hpo-12, Mitochondrial thiamine pyrophosphate carrier, Caenorhabditis elegans [A3QMB9]

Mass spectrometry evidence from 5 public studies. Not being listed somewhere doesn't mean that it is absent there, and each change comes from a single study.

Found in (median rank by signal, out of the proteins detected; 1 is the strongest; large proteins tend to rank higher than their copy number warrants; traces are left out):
whole animal | #3600 of 5500 (2 studies, 3200 to 4100)

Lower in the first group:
whole L1 larvae of Caenorhabditis elegans (wild type N2); UV-B (60 mJ/cm2, 6 h) vs mock treatment: 1.7-fold (n=5)
whole L1 larvae of Caenorhabditis elegans lin-52(n771) mutants; UV-B (60 mJ/cm2, 6 h) vs mock treatment: 1.7-fold (n=5)
insoluble protein aggregates from Caenorhabditis elegans; day 6 vs day 0, wild type: 1.6-fold (n=3)
whole adult Caenorhabditis elegans worms fed E. coli HT115; tif-1A RNAi vs control RNAi at adult day 12: 1.5-fold (n=5)